# Serpinb2 (Plasminogen activator inhibitor 2 type A) in Rattus norvegicus

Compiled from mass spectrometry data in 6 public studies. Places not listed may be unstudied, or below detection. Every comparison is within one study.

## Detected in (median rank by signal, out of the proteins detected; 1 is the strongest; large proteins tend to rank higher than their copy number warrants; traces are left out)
* saliva | no. 110 of 360 (1 study)
* cardiomyocytes | no. 1600 of 4700 (2 studies, 670 to 2500)
* atrial cardiomyocytes | no. 1600 of 4400 (1 study)

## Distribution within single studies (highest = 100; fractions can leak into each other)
* angiotumoroids 100, microvascular fragment spheroids 60

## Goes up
* angiotumoroid (tumor cells plus microvascular fragments) vs tumor cell spheroid [angiotumoroids of primary rat breast tumor cells co-cultured with adipose-derived microvascular fragments in low-attachment culture vs spheroids of primary rat breast tumor cells grown in low-attachment culture]: quantified only in Angiotumoroid (n=4)
* angiotumoroid (tumor cells plus microvascular fragments) vs microvascular fragment spheroid [angiotumoroids of primary rat breast tumor cells co-cultured with adipose-derived microvascular fragments in low-attachment culture vs spheroids of rat adipose-derived microvascular fragments grown in low-attachment culture]: 1.7× (n=4)
* iE-DAP (24 h) vs untreated [rat alveolar macrophage NR8383 cells]: quantified only in iE-DAP (n=4)